## Adcy1, Adenylate cyclase 1, Drosophila melanogaster [P32870]

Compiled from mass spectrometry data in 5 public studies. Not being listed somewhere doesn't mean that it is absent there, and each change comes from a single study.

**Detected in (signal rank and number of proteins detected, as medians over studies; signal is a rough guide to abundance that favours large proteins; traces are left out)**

• prepupa — rank 3500 of 6900 (1 study)
• head — rank 3300 of 5800 (2 studies, 2500 to 4200)
• larva — rank 3300 of 5000 (1 study)

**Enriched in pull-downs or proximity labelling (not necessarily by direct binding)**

• anti-BRP immunoprecipitation vs IgG control [immunoprecipitates from synaptosome preparations of adult Drosophila melanogaster heads]: 10-fold (n=4)
• MIM-Emerald pull-down vs yw control pull-down [anti-GFP pull-downs from salivary glands of third instar Drosophila melanogaster larvae]: 4.5-fold (n=4)